Title: mitochondrial import inner membrane translocase subunit Tim13 (XP_003354038.1) in Sus scrofa

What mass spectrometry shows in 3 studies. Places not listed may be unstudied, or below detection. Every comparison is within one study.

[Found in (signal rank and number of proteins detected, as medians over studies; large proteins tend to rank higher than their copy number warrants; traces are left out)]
heart	#510 of 1700 (1 study)
skeletal muscle (thigh)	#600 of 1700 (1 study)
muscle satellite cells	#780 of 2700 (1 study)
skeletal muscle (upper arm)	#620 of 1600 (1 study)
skeletal muscle	#830 of 1800 (2 studies, 520 to 1100)